**lptC – Lipopolysaccharide export system protein LptC, Escherichia coli**

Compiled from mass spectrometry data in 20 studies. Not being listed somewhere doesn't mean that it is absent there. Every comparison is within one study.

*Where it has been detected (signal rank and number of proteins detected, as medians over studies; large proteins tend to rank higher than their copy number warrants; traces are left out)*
• cultured cells (Escherichia coli with Escherichia virus T7) | #1500 of 2700 (1 study)
• cultured cells | #1400 of 2200 (11 studies, middle half 1200 to 1600)
• cultured cells (Escherichia coli with Escherichia phage hildybeyeler) | #1600 of 2400 (1 study)

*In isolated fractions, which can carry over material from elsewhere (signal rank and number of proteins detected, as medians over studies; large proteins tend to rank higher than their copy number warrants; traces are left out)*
• cultured cells, protein aggregates | #380 of 2400 (1 study)
• cultured cells, membrane vesicles, gradient fraction 4 | #590 of 2000 (1 study)

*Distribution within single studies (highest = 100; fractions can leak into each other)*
• fractions of cultured cells: membrane vesicles, gradient fraction 4 100, membrane vesicles, gradient fraction 3 87, membrane vesicles, gradient fraction 5 75, membrane vesicles, gradient fraction 6 63, down to membrane vesicles 28

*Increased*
• periplasmic hGH production (OmpA signal peptide) vs empty vector, in Escherichia coli W3110 Δrha cells carrying a rhamnose-inducible expression vector, grown in LB: quantified only in OmpA-hGH (n=3)
• 90 min outgrowth vs stationary phase (0 min), in Escherichia coli K-12 cells growing in LB: 2.6-fold (n=2)
• early stationary phase vs exponential phase, in Escherichia coli K-12 DH5α cells grown in M9LB medium: 1.4-fold (n=3)
• nitroxoline-resistant mutant M10 vs wild type, in Escherichia coli ATCC 25922 grown to early stationary phase in Mueller-Hinton broth: 2.3-fold (n=4)
• 5x rnpA49 amplification vs rnpA49 parent, both at 30 C, in Escherichia coli K-12 MG1655 cultures: 1.5-fold (n=2)

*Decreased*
• lon E240K suppressor vs rnpA49 parent, both at 40 C, in Escherichia coli K-12 MG1655 cultures: 1.6-fold (n=2)

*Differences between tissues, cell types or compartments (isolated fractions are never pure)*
• Tris/Triton X-100-soluble fraction vs Tris-soluble fraction, in Escherichia coli K-12 MG1655 cells grown in LB to early stationary phase: quantified only in Triton-soluble (n=3)